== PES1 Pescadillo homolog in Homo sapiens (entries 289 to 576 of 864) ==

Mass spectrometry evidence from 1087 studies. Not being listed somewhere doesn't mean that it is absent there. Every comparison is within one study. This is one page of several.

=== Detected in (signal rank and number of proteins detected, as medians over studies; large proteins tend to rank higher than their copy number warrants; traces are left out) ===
- MDA-MB-231 cells; rank 1200 of 4500 (37 studies, middle half 950 to 1500)
- kidney tubular epithelial cells; rank 1800 of 9200 (1 study)
- OE33 cells; rank 1200 of 4600 (2 studies, 680 to 1800)
- pancreatic stellate cells; rank 1200 of 4200 (1 study)
- iPS cells; rank 1100 of 3400 (5 studies, 820 to 1100)
- Ramos cells; rank 1200 of 4500 (5 studies, 930 to 2000)
- LPS141 cells; rank 1500 of 6600 (1 study)
- HSMM-C3 cells; rank 1200 of 4100 (1 study)
- JJN-3 cells; rank 1700 of 8400 (1 study)
- foreskin fibroblasts; rank 1300 of 4900 (2 studies, 1200 to 1500)
- epithelial cells; rank 1000 of 2900 (1 study)
- U-87 MG cells; rank 1300 of 5200 (4 studies, 940 to 1400)
- HEK293 Flp-In cells; rank 1700 of 8400 (1 study)
- SK-N-SH cells (Homo sapiens with Severe acute respiratory syndrome coronavirus 2); rank 1300 of 4600 (1 study)
- OPM-2 cells; rank 1700 of 8100 (1 study)
- EGI-1 cells; rank 1400 of 5800 (1 study)
- OVSAHO cells; rank 1300 of 5000 (1 study)
- iPSC-derived cardioids; rank 1300 of 4600 (1 study)
- MDA-MB-468 cells; rank 1400 of 5600 (5 studies, 1100 to 1600)
- SiHa cells (Homo sapiens with Human papillomavirus type 16); rank 1200 of 3900 (1 study)
- CHME3 cells; rank 1200 of 3800 (1 study)
- PEER cells; rank 1100 of 3400 (1 study)
- kidney endothelial cells; rank 1800 of 8500 (1 study)
- NLF cells; rank 1200 of 3600 (1 study)
- DAOY cells; rank 1500 of 5900 (2 studies, 1400 to 1600)
- iPSC-derived astrocytes (Homo sapiens with JC polyomavirus); rank 1700 of 7600 (1 study)
- MCF7-TR cells; rank 1100 of 3100 (1 study)
- NBL-S cells; rank 1200 of 3900 (1 study)
- patient-derived tumoroids; rank 1600 of 6600 (1 study)
- U251 cells; rank 1600 of 6600 (2 studies, 1200 to 2000)
- HCCLM3 cells; rank 1500 of 5800 (1 study)
- glioma stem cells; rank 1600 of 7000 (3 studies, 1100 to 2100)
- LNCaP-abl cells; rank 840 of 1900 (1 study)
- MCF7 and T47D cells; rank 1700 of 7400 (1 study)
- aortic endothelial cells; rank 1800 of 8600 (1 study)
- kidney organoids; rank 1300 of 4200 (1 study)
- HFFF-TERT fibroblasts (Homo sapiens with human cytomegalovirus); rank 1500 of 5800 (1 study)
- hESC-derived organoids; rank 1700 of 7200 (1 study)
- lung endothelial cells; rank 1800 of 8500 (1 study)
- breast cell lines; rank 950 of 2300 (1 study)
- neural stem cells; rank 1800 of 8400 (2 studies, 1500 to 2100)
- T cells; rank 1300 of 4400 (5 studies, 880 to 2000)
- Mono-Mac-6 cells; rank 1500 of 6000 (1 study)
- HCT-15 cells; rank 1500 of 5900 (2 studies, 1100 to 2000)
- SW1463 cells; rank 1800 of 8600 (1 study)
- MOLT-16 cells; rank 1200 of 3400 (1 study)
- IMR-90 cells; rank 1700 of 7500 (1 study)
- DU145 cells; rank 1600 of 6200 (2 studies, 1500 to 1600)
- AML cells; rank 1500 of 5800 (4 studies, 850 to 2500)
- C3A cells; rank 1200 of 3400 (1 study)
- MM.1S cells; rank 1500 of 5600 (8 studies, middle half 1300 to 1800)
- medulloblastoma tumor; rank 1800 of 8300 (1 study)
- activated CD4+ T cells; rank 1200 of 3400 (1 study)
- CD4+ T cells; rank 1500 of 5200 (4 studies, 440 to 2100)
- iPSC-derived cardiomyocytes; rank 1600 of 6100 (6 studies, 980 to 3700)
- 2102Ep cells; rank 1100 of 3200 (1 study)
- Panc 10.05 cells; rank 1500 of 5500 (1 study)
- HUVEC; rank 1600 of 6500 (5 studies, 1100 to 1900)
- N/TERT keratinocytes; rank 1400 of 4700 (1 study)
- OECM-1 cells; rank 1700 of 6700 (1 study)
- SW480 and SW620 cells; rank 1200 of 3700 (1 study)
- AMO-1 cells; rank 1300 of 3900 (2 studies, 430 to 2200)
- QBI-293 cells; rank 1700 of 7000 (1 study)
- A1847 cells; rank 1400 of 4400 (1 study)
- GAMG cells; rank 1700 of 7000 (2 studies, 1300 to 2200)
- brain microvascular endothelial cells; rank 1500 of 4900 (5 studies, 1100 to 1600)
- HaCaT cells; rank 1200 of 3200 (8 studies, middle half 980 to 1300)
- CD34+ hematopoietic stem/progenitor cells; rank 1800 of 7000 (1 study)
- AML blasts; rank 1600 of 5800 (2 studies, 1300 to 1900)
- C-33 A cells; rank 780 of 1400 (1 study)
- MCF7 cells; rank 1400 of 4600 (31 studies, middle half 910 to 1800)
- iPSC-derived neural cells; rank 1900 of 8300 (1 study)
- Huh1 cells; rank 1600 of 5900 (2 studies, 1600 to 1700)
- NUGC cells; rank 1000 of 2200 (1 study)
- Merkel cell carcinoma xenograft tumor (Homo sapiens with Mus musculus); rank 2200 of 11000 (1 study)
- PNT1A cells; rank 1600 of 5300 (1 study)
- T47D cells; rank 1600 of 5600 (5 studies, 1000 to 2000)
- mobilized peripheral blood CD34+ cells; rank 2000 of 8300 (1 study)
- 786-O cells; rank 1000 of 2200 (1 study)
- SK-OV-3 cells; rank 1500 of 4800 (3 studies, 1100 to 1800)
- lentoid bodies; rank 2000 of 8700 (1 study)
- 143B cells; rank 1500 of 4500 (1 study)
- RT-112 cells; rank 1100 of 2600 (2 studies, 780 to 1400)
- coronary artery smooth muscle cells; rank 1400 of 3800 (1 study)
- HPDE cells; rank 1100 of 2500 (1 study)
- melanoma; rank 1900 of 7300 (3 studies, 1000 to 3200)
- HFFF-TERT fibroblasts (Homo sapiens with Vaccinia virus); rank 1800 of 6900 (2 studies, 1800 to 1900)
- MKN cells; rank 1000 of 2200 (1 study)
- HK-2 cells (Homo sapiens with Severe acute respiratory syndrome coronavirus 2); rank 1400 of 4300 (1 study)
- telencephalic organoids; rank 1700 of 5900 (1 study)
- cholangiocytes; rank 1900 of 7500 (1 study)
- AC16 cells; rank 1800 of 6500 (2 studies, 1600 to 2000)
- iPSC-derived cardiomyocyte differentiation culture; rank 1500 of 4400 (1 study)
- embryo; rank 770 of 1200 (1 study)
- NCI-H838 cells; rank 1200 of 3100 (1 study)
- CaOV3 cells; rank 1600 of 5000 (1 study)
- SCC61 cells; rank 1300 of 3300 (1 study)
- HFFF-TERT fibroblasts; rank 1800 of 6900 (2 studies, 1800 to 1900)
- NCH82 cells; rank 1100 of 2600 (1 study)
- HFF-1 cells (Homo sapiens with Human betaherpesvirus 5); rank 1600 of 5100 (1 study)
- leukemic stem/progenitor cells; rank 2000 of 7800 (1 study)
- CHLA-266 cells; rank 1200 of 2700 (1 study)
- AGS cells; rank 1600 of 5300 (3 studies, 1500 to 1700)
- ChiPS4 cells; rank 1400 of 3900 (1 study)
- liver endothelial cells; rank 2100 of 8400 (1 study)
- cardiac endothelial cells; rank 2100 of 8400 (1 study)
- liver sinusoidal endothelial cells; rank 1900 of 6800 (1 study)
- brainstem organoids; rank 1300 of 3000 (1 study)
- LN-18 cells; rank 1100 of 2300 (1 study)
- hepatic stellate cells; rank 1800 of 6400 (1 study)
- H4 neuroglioma cells; rank 1400 of 3500 (1 study)
- Caco-2 cells; rank 1700 of 5200 (5 studies, 750 to 3200)
- cerebral organoids; rank 1800 of 6100 (7 studies, 1400 to 3900)
- THP-1 macrophages (Homo sapiens with Vaccinia virus); rank 2000 of 7200 (1 study)
- AsPC-1 cells; rank 1500 of 4000 (3 studies, 1400 to 1700)
- blood outgrowth endothelial cells; rank 2100 of 8300 (1 study)
- A549-hACE2 cells (Homo sapiens with Severe acute respiratory syndrome coronavirus 2); rank 1900 of 6700 (1 study)
- SUP-T1 cells; rank 1200 of 2700 (2 studies, 940 to 1500)
- SK-N-SH cells (Homo sapiens with Japanese encephalitis virus); rank 1300 of 3200 (1 study)
- ventricular zone; rank 1200 of 2600 (1 study)
- SK-N-SH cells; rank 1400 of 3300 (1 study)
- induced regulatory T cells; rank 1400 of 3500 (1 study)
- acute myeloid leukemia cells; rank 1600 of 4300 (1 study)
- NB4 cells; rank 1700 of 4900 (2 studies, 890 to 2500)
- bone marrow plasma cells; rank 1700 of 4900 (2 studies)
- HPAC cells; rank 1600 of 4300 (2 studies, 1400 to 1700)
- AC16 cells (Homo sapiens with Severe acute respiratory syndrome coronavirus 2); rank 1600 of 4400 (1 study)
- CD4+ CAR-T cells; rank 1700 of 5100 (1 study)
- peripheral blood leukocytes; rank 1500 of 4100 (1 study)
- ECRF24 cells; rank 1400 of 3300 (1 study)
- A549-hACE2 cells; rank 2000 of 6700 (1 study)
- UPMD2 cells; rank 1400 of 3200 (1 study)
- KARPAS-45 cells; rank 1400 of 3400 (1 study)
- limbal epithelial stem cells; rank 1600 of 4100 (1 study)
- NCI-H660 cells; rank 2400 of 9500 (1 study)
- SK-N-SH cells (Homo sapiens with West Nile virus); rank 1400 of 3200 (1 study)
- iPSC-derived neurons; rank 2000 of 6800 (6 studies, 690 to 3600)
- ARPE-19 cells; rank 2000 of 6600 (2 studies, 1600 to 2300)
- iPSC-derived endothelial cells; rank 2000 of 6700 (1 study)
- keratinocytes; rank 1600 of 4100 (6 studies, 1100 to 2700)
- breast tumor; rank 1700 of 4700 (4 studies, 1400 to 2100)
- iPSC-derived neuronal cells; rank 2200 of 7600 (1 study)
- THP-1 macrophages; rank 1700 of 4900 (7 studies, 940 to 2100)
- HSB-2 cells; rank 1400 of 3300 (1 study)
- H226 cells; rank 1400 of 3100 (1 study)
- RPTEC/TERT1 cells; rank 1500 of 3300 (2 studies, 1300 to 1600)
- iPSC-derived podocytes; rank 1500 of 3400 (1 study)
- naive T cells; rank 1900 of 5400 (1 study)
- trophoblast stem cells; rank 1800 of 5200 (2 studies, 1700 to 1900)
- coronary artery endothelial cells; rank 1800 of 4800 (1 study)
- KM12SM cells; rank 2100 of 6700 (1 study)
- WaGa cells (Homo sapiens with Merkel cell polyomavirus); rank 1600 of 4200 (1 study)
- iPSC-derived midbrain progenitor cells; rank 2100 of 6700 (1 study)
- enteroids; rank 2000 of 6300 (1 study)
- NCI-H1650 cells; rank 1500 of 3300 (1 study)
- H4 cells; rank 1800 of 5100 (1 study)
- metastatic pancreatic ductal adenocarcinoma tumor; rank 2200 of 7000 (1 study)
- tonsil; rank 1800 of 5000 (1 study)
- trophectoderm stem cells; rank 1400 of 3000 (1 study)
- BEAS-2B cells; rank 1900 of 5200 (2 studies, 1400 to 2300)
- esophagus; rank 2000 of 5900 (2 studies, 1600 to 2400)
- mesenchymal stem cells; rank 1800 of 4800 (4 studies, 1700 to 2300)
- PeTa cells; rank 1600 of 3700 (1 study)
- peripheral blood mononuclear cells; rank 2100 of 6100 (4 studies, 1500 to 4300)
- astrocytes (Homo sapiens with Human immunodeficiency virus 1 with Severe acute respiratory syndrome coronavirus 2); rank 2000 of 5600 (1 study)
- endothelial colony forming cells; rank 2400 of 8300 (1 study)
- medulloblastoma; rank 2300 of 7700 (2 studies, 1800 to 2900)
- UPMM3 cells; rank 1500 of 3200 (1 study)
- MRC-5 cells; rank 1800 of 4700 (2 studies, 1300 to 2400)
- MKL-1 cells (Homo sapiens with Merkel cell polyomavirus); rank 1700 of 3900 (1 study)
- EBC-1 cells; rank 2200 of 7100 (1 study)
- PL45 cells; rank 1300 of 2500 (1 study)
- HPAF-II cells; rank 1700 of 3800 (2 studies, 1500 to 1800)
- diffuse intrinsic pontine glioma cells; rank 1400 of 2600 (1 study)
- LOUCY cells; rank 1600 of 3600 (1 study)
- luminal progenitor cells; rank 2100 of 5800 (1 study)
- ACH-3P cells; rank 1400 of 2600 (1 study)
- skin tumor; rank 2200 of 6500 (1 study)
- HBLAK cells; rank 1300 of 2400 (1 study)
- iPSC-derived astrocytes; rank 2200 of 6800 (4 studies, 2100 to 3600)
- iPSC-derived dopaminergic neurons; rank 2600 of 8800 (1 study)
- Capan-2 cells; rank 1900 of 4900 (1 study)
- CD34+ bone marrow cells; rank 1800 of 4100 (1 study)
- bone marrow mesenchymal stem cells; rank 2000 of 5500 (2 studies, 1600 to 2500)
- endothelial cells; rank 1800 of 4300 (1 study)
- SQ20B cells; rank 1600 of 3200 (1 study)
- BxPC-3 cells; rank 1400 of 2400 (1 study)
- induced neurons; rank 2300 of 6700 (4 studies, 1500 to 2400)
- cancer-associated fibroblasts; rank 2300 of 6700 (2 studies, 2100 to 2500)
- iPSC-derived myoblasts; rank 2100 of 5700 (1 study)
- epidermis; rank 1400 of 2400 (2 studies)
- SaOS-2 cells; rank 2100 of 5400 (2 studies, 1700 to 2400)
- ALL-SIL cells; rank 1600 of 3300 (1 study)
- cortical plate; rank 1400 of 2600 (1 study)
- tumor; rank 2300 of 6200 (1 study)
- MRC-5 cells (Homo sapiens with Simian adenovirus Y25 with Severe acute respiratory syndrome coronavirus 2); rank 2200 of 5900 (1 study)
- Ishikawa cells; rank 2100 of 5400 (2 studies, 1700 to 2600)
- lung; rank 2500 of 7300 (4 studies, 1600 to 3400)
- podocytes; rank 1600 of 2900 (1 study)
- astrocytes (Homo sapiens with Severe acute respiratory syndrome coronavirus 2); rank 2200 of 5600 (1 study)
- synovial membrane; rank 2400 of 7000 (1 study)
- HepaRG cells; rank 1400 of 2200 (1 study)
- UMRC-2 cells; rank 1400 of 2400 (1 study)
- Patu-T cells; rank 1500 of 2800 (1 study)
- astrocytes; rank 2000 of 4800 (2 studies, 2000 to 2100)
- exocrine pancreas; rank 2400 of 6700 (1 study)
- amniotic fluid cells; rank 1500 of 2700 (1 study)
- pancreatic islets; rank 2300 of 5800 (2 studies, 1500 to 3000)
- olfactory neuroepithelial cells; rank 1600 of 2900 (1 study)
- umbilical vein endothelial cells; rank 2200 of 5600 (4 studies, 1400 to 2900)
- double-positive cells; rank 2300 of 5800 (1 study)
- jejunal enteroids; rank 2500 of 6700 (1 study)
- vertebra bone marrow; rank 2200 of 5400 (1 study)
- intrahepatic cholangiocarcinoma cell lines; rank 1600 of 2700 (1 study)
- neuroepithelial stem cells; rank 1700 of 3200 (1 study)
- MUTZ-3 cells; rank 2000 of 4200 (1 study)
- skull bone marrow; rank 2000 of 4300 (1 study)
- osteoblasts; rank 2600 of 7100 (1 study)
- iPSC-derived macrophages; rank 2600 of 7200 (2 studies, 2200 to 3100)
- breast; rank 2500 of 6600 (2 studies, 1100 to 3900)
- oral squamous cell carcinoma; rank 2100 of 4600 (1 study)
- HFF-1 cells; rank 2100 of 4700 (4 studies, 1800 to 2500)
- neurons; rank 2400 of 5800 (1 study)
- liver metastasis; rank 2600 of 7000 (1 study)
- bone marrow leukemic blasts; rank 1500 of 2200 (1 study)
- SUIT-2 cells; rank 1500 of 2300 (2 studies, 1400 to 1600)
- SW1710 cells; rank 1600 of 2500 (1 study)
- bone marrow stromal stem cells; rank 1900 of 3700 (1 study)
- liver spheroids; rank 2500 of 5900 (1 study)
- myoblasts; rank 1900 of 3400 (1 study)
- thymus; rank 1800 of 3100 (1 study)
- KURAMOCHI cells; rank 2300 of 5100 (1 study)
- pelvis bone marrow; rank 2400 of 5500 (1 study)
- intestinal organoid monolayers (Homo sapiens with microbial community); rank 2600 of 6300 (1 study)
- pancreas; rank 2600 of 6200 (3 studies, 1900 to 3200)
- ReN-derived astrocytes; rank 1600 of 2300 (1 study)
- gingival fibroblasts (Homo sapiens with Human alphaherpesvirus 1); rank 2400 of 5200 (1 study)
- thoracic aorta; rank 2700 of 6800 (1 study)
- OCI cells; rank 1800 of 2900 (1 study)
- glioblastoma cells; rank 2700 of 6800 (4 studies, 1300 to 5500)
- CD8+ T cells; rank 1800 of 2900 (1 study)
- midbrain organoids; rank 2600 of 6300 (1 study)
- LX-2 cells; rank 2900 of 7300 (2 studies, 2400 to 3400)
- retinal pigment epithelium; rank 2800 of 7100 (1 study)
- myoblasts (Homo sapiens with Zika virus); rank 1900 of 3300 (1 study)
- microglia; rank 2900 of 7200 (1 study)
- glioblastoma stem cells; rank 1800 of 2900 (2 studies, 1500 to 2100)
- memory T cells; rank 2500 of 5500 (1 study)
- primary hepatocytes; rank 2500 of 5400 (2 studies, 2400 to 2600)
- pleura; rank 2600 of 5500 (1 study)
- iPSC-derived microglia; rank 2800 of 6700 (2 studies, 2700 to 2900)
- iPSC-derived retinal pigment epithelium; rank 3000 of 7600 (1 study)
- skin; rank 2400 of 5000 (2 studies, 1700 to 3200)
- cultured adipocytes; rank 2700 of 6000 (1 study)
- colorectal tumor; rank 3100 of 8000 (2 studies, 2800 to 3400)
- cortical organoids; rank 2500 of 4900 (3 studies, 1900 to 3000)
- differentiated neurons; rank 2000 of 3200 (1 study)
- choroid plexus organoids; rank 2800 of 6300 (1 study)
- pancreatic tumor; rank 3200 of 8200 (2 studies, 1900 to 4600)
- induced hepatocytes; rank 2700 of 5900 (1 study)
- ovarian tumor; rank 3100 of 7300 (3 studies, 1700 to 3300)
- cardiac microtissue; rank 2100 of 3300 (1 study)
- CD4+CCR6+ T cells; rank 2600 of 5000 (1 study)
- Huh-7 Lunet cells; rank 1900 of 2700 (1 study)
- pancreatic tumor epithelium; rank 2000 of 3200 (1 study)
- chronic lymphocytic leukemia cells; rank 2300 of 4000 (2 studies, 1900 to 2700)
- lung microvascular endothelial cells; rank 2500 of 4600 (1 study)
- granulosa cells; rank 2600 of 5200 (2 studies, 2500 to 2800)
- exocrine pancreas parenchyma; rank 2800 of 5900 (1 study)
- regulatory T cells; rank 2100 of 3100 (1 study)
- vertebra; rank 2800 of 5700 (1 study)
- pelvis; rank 2700 of 5400 (1 study)
- SCaBER cells; rank 2700 of 5400 (1 study)
- HEK293T cells (Homo sapiens with Severe acute respiratory syndrome coronavirus 2); rank 2700 of 5200 (1 study)
- HEK293A cells; rank 2500 of 4400 (1 study)
- bone marrow mesenchymal progenitor cells; rank 2200 of 3500 (1 study)
- dermal fibroblasts; rank 2900 of 5800 (7 studies, 1900 to 3500)
- patient-derived glioblastoma cells; rank 2400 of 4100 (1 study)
- dermal lymphatic endothelial cells; rank 2600 of 4600 (1 study)
- soleus muscle; rank 2900 of 5800 (1 study)
- craniopharyngioma; rank 2700 of 5300 (1 study)
- hepatocytes; rank 2700 of 5200 (2 studies, 2500 to 2900)
- adipose-derived stem cells; rank 2100 of 3100 (1 study)
- stem cell-derived islets; rank 2600 of 4700 (1 study)
- bronchial epithelial cells (Homo sapiens with Severe acute respiratory syndrome coronavirus 2); rank 2800 of 5400 (1 study)
- bronchial epithelial cells; rank 2600 of 4600 (2 studies, 2500 to 2700)
- HK-2 cells; rank 2600 of 4600 (2 studies, 2300 to 2900)
- Purkinje cells; rank 2200 of 3400 (1 study)